== Aconitate hydratase, mitochondrial (mAcon1), Drosophila melanogaster ==

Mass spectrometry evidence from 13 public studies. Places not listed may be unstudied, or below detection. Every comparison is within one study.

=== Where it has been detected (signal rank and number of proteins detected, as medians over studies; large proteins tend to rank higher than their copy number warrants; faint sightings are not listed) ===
- flight muscle: no. 5 of 2200 (1 study)
- whole body: no. 18 of 4300 (2 studies, 14 to 21)
- head: no. 42 of 5100 (2 studies, 35 to 50)
- larva: no. 120 of 5100 (2 studies)
- prepupa: no. 160 of 6900 (1 study)
- embryo: no. 90 of 1600 (1 study)
- testis: no. 220 of 5700 (1 study)
- S2 cells (Drosophila melanogaster with Cricket paralysis virus): no. 130 of 1400 (1 study)
- S2 cells: no. 140 of 1400 (1 study)

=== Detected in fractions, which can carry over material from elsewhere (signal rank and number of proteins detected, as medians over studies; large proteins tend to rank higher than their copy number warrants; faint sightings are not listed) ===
- brain, mitochondria: no. 7 of 2000 (1 study)

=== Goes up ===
- POLγ exonuclease-deficient mtDNA mutator vs tamas wild-type control [fat body of third instar Drosophila melanogaster larvae]: 1.5× (n=4)
- P. entomophila infection (6 h) vs uninfected [dissected guts of adult male Drosophila melanogaster]: 2.3× (n=5)
- P. entomophila infection (16 h) vs uninfected [dissected guts of adult male Drosophila melanogaster]: 2.7× (n=5)
- P. entomophila infection (16 h) vs uninfected [dissected guts of adult female Drosophila melanogaster]: 3.8× (n=5)

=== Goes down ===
- salm knockdown vs wild type [indirect flight muscles of adult Drosophila melanogaster]: 3× (n=2)

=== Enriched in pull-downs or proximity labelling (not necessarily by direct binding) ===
- formaldehyde crosslinked vs non-crosslinked [oligo-dT polyA+ RNA pull-downs from Drosophila S2 cells]: 12× (n=3)

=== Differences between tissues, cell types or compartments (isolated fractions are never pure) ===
- jump muscle vs flight muscle [Drosophila melanogaster]: 11× lower (n=2)